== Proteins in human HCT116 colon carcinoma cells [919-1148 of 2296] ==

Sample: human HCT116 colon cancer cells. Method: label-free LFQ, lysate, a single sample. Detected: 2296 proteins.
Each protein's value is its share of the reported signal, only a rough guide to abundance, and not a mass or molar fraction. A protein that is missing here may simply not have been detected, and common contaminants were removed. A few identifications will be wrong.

- DNAJC7, DnaJ homolog subfamily C member 7: 110 ppm
- HADH, Hydroxyacyl-coenzyme A dehydrogenase, mitochondrial: 110 ppm
- XPNPEP1, Xaa-Pro aminopeptidase 1: 110 ppm
- IDE, Insulin-degrading enzyme: 110 ppm
- RDX, Radixin: 110 ppm
- RPN2, Dolichyl-diphosphooligosaccharide--protein glycosyltransferase subunit 2: 110 ppm
- COPS4, COP9 signalosome complex subunit 4: 110 ppm
- TMOD3/TMOD2, Tropomodulin-3: 110 ppm
- PABPN1/BCL2L2/PABPN1L, Polyadenylate-binding protein 2: 110 ppm
- ARPC5, Actin-related protein 2/3 complex subunit 5: 110 ppm
- NIT2, Omega-amidase NIT2: 110 ppm
- DLST, Dihydrolipoyllysine-residue succinyltransferase component of 2-oxoglutarate dehydrogenase complex, mitochondrial: 110 ppm
- PDHA1/PDHA2, Pyruvate dehydrogenase E1 component subunit alpha, somatic form, mitochondrial: 110 ppm
- DDX19A/DDX19B/DDX25, ATP-dependent RNA helicase DDX19A: 110 ppm
- TFG, Protein TFG: 110 ppm
- RAB2A/RAB2B, Ras-related protein Rab-2A: 110 ppm
- BLMH, Bleomycin hydrolase: 110 ppm
- SRM, Spermidine synthase: 110 ppm
- COPZ1, Coatomer subunit zeta-1: 110 ppm
- RNPEP, Aminopeptidase B: 110 ppm
- VAPA, Vesicle-associated membrane protein-associated protein A: 110 ppm
- CD9, CD9 antigen: 110 ppm
- CYB5B, Cytochrome b5 type B: 110 ppm
- NPLOC4, Nuclear protein localization protein 4 homolog: 110 ppm
- ACO1/PDE2A, Cytoplasmic aconitate hydratase: 110 ppm
- FARSA, Phenylalanine--tRNA ligase alpha subunit: 110 ppm
- DNAJC9, DnaJ homolog subfamily C member 9: 100 ppm
- ATP1B3, Sodium/potassium-transporting ATPase subunit beta-3: 100 ppm
- TAF15, TATA-binding protein-associated factor 2N: 100 ppm
- GTF2I, General transcription factor II-I: 100 ppm
- DHX30, ATP-dependent RNA helicase DHX30: 100 ppm
- NIBAN2, Protein Niban 2: 100 ppm
- GDI1, Rab GDP dissociation inhibitor alpha: 100 ppm
- DNAJA2, DnaJ homolog subfamily A member 2: 100 ppm
- EIF5, Eukaryotic translation initiation factor 5: 100 ppm
- PSME3, Proteasome activator complex subunit 3: 100 ppm
- MTHFD2, Bifunctional methylenetetrahydrofolate dehydrogenase/cyclohydrolase, mitochondrial: 100 ppm
- RTN4, Reticulon-4: 100 ppm
- EPHA2/EPHA6/EPHB1/…, Ephrin type-A receptor 2: 100 ppm
- GNL3, Guanine nucleotide-binding protein-like 3: 100 ppm
- TSN, Translin: 100 ppm
- G3BP2, Ras GTPase-activating protein-binding protein 2: 100 ppm
- SMC1A, Structural maintenance of chromosomes protein 1A: 100 ppm
- ADRM1, Proteasomal ubiquitin receptor ADRM1: 100 ppm
- RCN2, Reticulocalbin-2: 100 ppm
- TBCB, Tubulin-folding cofactor B: 100 ppm
- RPA3, Replication protein A 14 kDa subunit: 99 ppm
- CRYZ, Quinone oxidoreductase: 99 ppm
- DYNLL2, Dynein light chain 2, cytoplasmic: 99 ppm
- GEMIN5, Gem-associated protein 5: 98 ppm
- EHD4, EH domain-containing protein 4: 98 ppm
- POLR1C, DNA-directed RNA polymerases I and III subunit RPAC1: 98 ppm
- CPNE1, Copine-1: 98 ppm
- FLII, Protein flightless-1 homolog: 98 ppm
- CNPY2, Protein canopy homolog 2: 98 ppm
- PPP1CC, Serine/threonine-protein phosphatase PP1-gamma catalytic subunit: 98 ppm
- PYCR1, Pyrroline-5-carboxylate reductase 1, mitochondrial: 97 ppm
- ALDOC, Fructose-bisphosphate aldolase C: 97 ppm
- MVD, Diphosphomevalonate decarboxylase: 97 ppm
- MAPK1, Mitogen-activated protein kinase 1: 97 ppm
- SCP2, Sterol carrier protein 2: 97 ppm
- SRP72, Signal recognition particle subunit SRP72: 96 ppm
- DDX39A, ATP-dependent RNA helicase DDX39A: 96 ppm
- PHF5A, PHD finger-like domain-containing protein 5A: 96 ppm
- HEXB, Beta-hexosaminidase subunit beta: 96 ppm
- PRPF40A, Pre-mRNA-processing factor 40 homolog A: 96 ppm
- ZYX, Zyxin: 95 ppm
- PDLIM1, PDZ and LIM domain protein 1: 95 ppm
- DPY30, Protein dpy-30 homolog: 95 ppm
- PTMS, Parathymosin: 95 ppm
- THOP1, Thimet oligopeptidase: 94 ppm
- UBA6, Ubiquitin-like modifier-activating enzyme 6: 94 ppm
- ARPC2, Actin-related protein 2/3 complex subunit 2: 94 ppm
- PNN, Pinin: 94 ppm
- CD151, CD151 antigen: 94 ppm
- HECTD1, E3 ubiquitin-protein ligase HECTD1: 94 ppm
- DAZAP1, DAZ-associated protein 1: 93 ppm
- PPP3CA/PPP3CB/PPP3CC, Protein phosphatase 3 catalytic subunit alpha: 93 ppm
- CAPZA2, F-actin-capping protein subunit alpha-2: 93 ppm
- PRPF4, U4/U6 small nuclear ribonucleoprotein Prp4: 93 ppm
- IARS2, Isoleucine--tRNA ligase, mitochondrial: 93 ppm
- BPNT1, 3'(2'),5'-bisphosphate nucleotidase 1: 93 ppm
- SNRNP40, U5 small nuclear ribonucleoprotein 40 kDa protein: 93 ppm
- NAA50, N-alpha-acetyltransferase 50: 93 ppm
- DCTN1, Dynactin subunit 1: 93 ppm
- PDLIM7, PDZ and LIM domain protein 7: 92 ppm
- NIFK, MKI67 FHA domain-interacting nucleolar phosphoprotein: 92 ppm
- CSTF2/CSTF2T, Cleavage stimulation factor subunit 2: 92 ppm
- EEF1E1, Eukaryotic translation elongation factor 1 epsilon-1: 91 ppm
- NMT1, Glycylpeptide N-tetradecanoyltransferase 1: 91 ppm
- TUBA4A, Tubulin alpha-4A chain: 91 ppm
- SEC13, Protein SEC13 homolog: 91 ppm
- RAB5C, Ras-related protein Rab-5C: 91 ppm
- DCXR, L-xylulose reductase: 91 ppm
- STK24, Serine/threonine-protein kinase 24: 90 ppm
- PFKM, ATP-dependent 6-phosphofructokinase, muscle type: 90 ppm
- TOP1/TOP1MT, DNA topoisomerase 1: 90 ppm
- NUMA1, Nuclear mitotic apparatus protein 1: 90 ppm
- GMFB, Glia maturation factor beta: 89 ppm
- JPT2, Jupiter microtubule associated homolog 2: 89 ppm
- PFDN6, Prefoldin subunit 6: 89 ppm
- PDCD6, Programmed cell death protein 6: 89 ppm
- TXNDC12, Thioredoxin domain-containing protein 12: 89 ppm
- CTBP1, C-terminal-binding protein 1: 89 ppm
- THBS1, Thrombospondin-1: 89 ppm
- CALD1/PPFIA2/PPFIA1, Caldesmon: 89 ppm
- PACSIN2, Protein kinase C and casein kinase substrate in neurons protein 2: 89 ppm
- PDAP1, 28 kDa heat- and acid-stable phosphoprotein: 89 ppm
- PDXK, Pyridoxal kinase: 88 ppm
- PAFAH1B1, Platelet-activating factor acetylhydrolase IB subunit beta: 88 ppm
- RAB14, Ras-related protein Rab-14: 88 ppm
- CIRBP, Cold-inducible RNA-binding protein: 88 ppm
- ECI1, Enoyl-CoA delta isomerase 1, mitochondrial: 88 ppm
- NOP56, Nucleolar protein 56: 87 ppm
- CKAP4, Cytoskeleton-associated protein 4: 87 ppm
- KLC1, Kinesin light chain 1: 87 ppm
- CAVIN1, Caveolae-associated protein 1: 87 ppm
- NEDD8, Ubiquitin-like protein NEDD8: 87 ppm
- SMC4, Structural maintenance of chromosomes protein 4: 87 ppm
- SLC1A5, Neutral amino acid transporter B(0): 87 ppm
- EIF3J, Eukaryotic translation initiation factor 3 subunit J: 86 ppm
- PAPSS1, Bifunctional 3'-phosphoadenosine 5'-phosphosulfate synthase 1: 86 ppm
- GATD3, Glutamine amidotransferase-like class 1 domain-containing protein 3, mitochondrial: 86 ppm
- LRBA, Lipopolysaccharide-responsive and beige-like anchor protein: 86 ppm
- LSM8, U6 snRNA-associated Sm-like protein LSm8: 85 ppm
- HDAC1, Histone deacetylase 1: 85 ppm
- FUBP3, Far upstream element-binding protein 3: 85 ppm
- SNX3, Sorting nexin-3: 85 ppm
- CTSC, Dipeptidyl peptidase 1: 85 ppm
- DKC1, H/ACA ribonucleoprotein complex subunit DKC1: 85 ppm
- PPME1, Protein phosphatase methylesterase 1: 85 ppm
- NOC2L, Nucleolar complex protein 2 homolog: 85 ppm
- SF3B4, Splicing factor 3B subunit 4: 84 ppm
- CBX1, Chromobox protein homolog 1: 84 ppm
- SQSTM1, Sequestosome-1: 83 ppm
- COPS3, COP9 signalosome complex subunit 3: 83 ppm
- GNAI2/GNAO1/GNAT1/…, Guanine nucleotide-binding protein G(i) subunit alpha-2: 83 ppm
- COX7A2, Cytochrome c oxidase subunit 7A2, mitochondrial: 83 ppm
- PFKL, ATP-dependent 6-phosphofructokinase, liver type: 83 ppm
- EIF2A, Eukaryotic translation initiation factor 2A: 83 ppm
- SUMO1/SUMO1P1, Small ubiquitin-related modifier 1: 82 ppm
- LAD1, Ladinin-1: 82 ppm
- SUCLG2, Succinate--CoA ligase [GDP-forming] subunit beta, mitochondrial: 82 ppm
- SEC23A, Protein transport protein Sec23A: 82 ppm
- ATP5MG/ATP5MGL, ATP synthase F(0) complex subunit g, mitochondrial: 82 ppm
- GTPBP4, GTP-binding protein 4: 82 ppm
- DECR1, 2,4-dienoyl-CoA reductase [(3E)-enoyl-CoA-producing], mitochondrial: 82 ppm
- MBNL1, Muscleblind-like protein 1: 81 ppm
- RFC4, Replication factor C subunit 4: 81 ppm
- LYPLA1, Acyl-protein thioesterase 1: 81 ppm
- ABRACL, Costars family protein ABRACL: 81 ppm
- GLRX3, Glutaredoxin-3: 81 ppm
- POLR2H, DNA-directed RNA polymerases I, II, and III subunit RPABC3: 81 ppm
- CCDC124, Coiled-coil domain-containing protein 124: 81 ppm
- CHCHD3, MICOS complex subunit MIC19: 81 ppm
- ZNF207, BUB3-interacting and GLEBS motif-containing protein ZNF207: 81 ppm
- TMED10, Transmembrane emp24 domain-containing protein 10: 80 ppm
- EDF1, Endothelial differentiation-related factor 1: 80 ppm
- LETM1, Mitochondrial proton/calcium exchanger protein: 80 ppm
- ITPA, Inosine triphosphate pyrophosphatase: 80 ppm
- CSRP1, Cysteine and glycine-rich protein 1: 80 ppm
- DNAJB11, DnaJ homolog subfamily B member 11: 80 ppm
- SRRM1, Serine/arginine repetitive matrix protein 1: 79 ppm
- HAT1, Histone acetyltransferase type B catalytic subunit: 79 ppm
- ATXN2L, Ataxin-2-like protein: 79 ppm
- LAMP1, Lysosome-associated membrane glycoprotein 1: 79 ppm
- CYRIB/CYRIA, CYFIP-related Rac1 interactor B: 78 ppm
- BZW2, eIF5-mimic protein 1: 78 ppm
- PITPNB, Phosphatidylinositol transfer protein beta isoform: 78 ppm
- UCHL5, Ubiquitin carboxyl-terminal hydrolase isozyme L5: 78 ppm
- ERP44, Endoplasmic reticulum resident protein 44: 78 ppm
- DFFA, DNA fragmentation factor subunit alpha: 78 ppm
- TRIM72, Tripartite motif-containing protein 72: 77 ppm
- FHL2, Four and a half LIM domains protein 2: 77 ppm
- TWF2/TLR9, Twinfilin-2: 76 ppm
- PMPCB, Mitochondrial-processing peptidase subunit beta: 76 ppm
- PTPN11, Tyrosine-protein phosphatase non-receptor type 11: 76 ppm
- TUBB4A, Tubulin beta-4A chain: 76 ppm
- HMBS, Porphobilinogen deaminase: 76 ppm
- POMP, Proteasome maturation protein: 76 ppm
- PTGR1, Prostaglandin reductase 1: 76 ppm
- USP10, Ubiquitin carboxyl-terminal hydrolase 10: 76 ppm
- MYH14, Myosin-14: 76 ppm
- DTYMK, Thymidylate kinase: 76 ppm
- NAXE, NAD(P)H-hydrate epimerase: 76 ppm
- STAU1, Double-stranded RNA-binding protein Staufen homolog 1: 75 ppm
- VTA1, Vacuolar protein sorting-associated protein VTA1 homolog: 75 ppm
- DNAJC8, DnaJ homolog subfamily C member 8: 75 ppm
- CFL2, Cofilin-2: 75 ppm
- SAP18, Histone deacetylase complex subunit SAP18: 75 ppm
- PPIL1, Peptidyl-prolyl cis-trans isomerase-like 1: 75 ppm
- H1-2/H1-1/H1-6, Histone H1.2: 75 ppm
- TSR1, Pre-rRNA-processing protein TSR1 homolog: 74 ppm
- LSM3, U6 snRNA-associated Sm-like protein LSm3: 74 ppm
- ATP5F1EP2/ATP5F1E, ATP synthase subunit epsilon-like protein, mitochondrial: 74 ppm
- LYPLA2, Acyl-protein thioesterase 2: 74 ppm
- HSBP1, Heat shock factor-binding protein 1: 74 ppm
- B2M, Beta-2-microglobulin: 74 ppm
- NCBP1, Nuclear cap-binding protein subunit 1: 74 ppm
- CHD4/CHD5/CHD3, Chromodomain-helicase-DNA-binding protein 4: 73 ppm
- IDH2, Isocitrate dehydrogenase [NADP], mitochondrial: 73 ppm
- SBDS, Ribosome maturation protein SBDS: 72 ppm
- UMPS, Uridine 5'-monophosphate synthase: 72 ppm
- SNRPA, U1 small nuclear ribonucleoprotein A: 72 ppm
- PTGES2, Prostaglandin E synthase 2: 72 ppm
- SNX6, Sorting nexin-6: 72 ppm
- PRPS2, Ribose-phosphate pyrophosphokinase 2: 72 ppm
- CAT, Catalase: 72 ppm
- BCAP31, B-cell receptor-associated protein 31: 72 ppm
- GAA, Lysosomal alpha-glucosidase: 72 ppm
- NIPSNAP1, Protein NipSnap homolog 1: 72 ppm
- DYNC1I2, Cytoplasmic dynein 1 intermediate chain 2: 71 ppm
- GNAS, Guanine nucleotide-binding protein G(s) subunit alpha isoforms short: 71 ppm
- GNPDA1/GNPDA2, Glucosamine-6-phosphate deaminase 1: 71 ppm
- PFDN1, Prefoldin subunit 1: 71 ppm
- ACO2, Aconitate hydratase, mitochondrial: 71 ppm
- APMAP, Adipocyte plasma membrane-associated protein: 71 ppm
- CMBL, Carboxymethylenebutenolidase homolog: 71 ppm
- PRKAR2A, cAMP-dependent protein kinase type II-alpha regulatory subunit: 71 ppm
- FAM98B, Protein FAM98B: 71 ppm
- UHRF1, E3 ubiquitin-protein ligase UHRF1: 70 ppm
- NOB1, RNA-binding protein NOB1: 70 ppm
- WDR74, WD repeat-containing protein 74: 70 ppm
- AP1G1, AP-1 complex subunit gamma-1: 70 ppm
- ITPRID2, Protein ITPRID2: 70 ppm
- ILKAP, Integrin-linked kinase-associated serine/threonine phosphatase 2C: 70 ppm
- GRWD1, Glutamate-rich WD repeat-containing protein 1: 70 ppm
- SNRPB2, U2 small nuclear ribonucleoprotein B'': 69 ppm
- TIAL1, Nucleolysin TIAR: 69 ppm
- QDPR, Dihydropteridine reductase: 69 ppm